== CELE_ZK688.11 Transmembrane protein, Caenorhabditis elegans ==

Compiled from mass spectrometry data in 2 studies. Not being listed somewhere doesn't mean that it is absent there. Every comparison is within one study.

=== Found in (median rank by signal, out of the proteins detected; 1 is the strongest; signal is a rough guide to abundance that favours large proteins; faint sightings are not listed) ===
• young adult: rank 2500 of 5400 (1 study)

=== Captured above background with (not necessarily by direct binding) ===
• SUTU-7::TurboID pull-down vs SEC-61.B TurboID control [streptavidin pull-downs of biotinylated proteins from whole L4/young adult Caenorhabditis elegans MP3 strain]: 2.5-fold (n=3)
• SUTU-7::TurboID pull-down in maco-1 mutant vs SEC-61.B TurboID control [streptavidin pull-downs of biotinylated proteins from whole L4/young adult Caenorhabditis elegans MP3 strain]: 2.2-fold (n=3)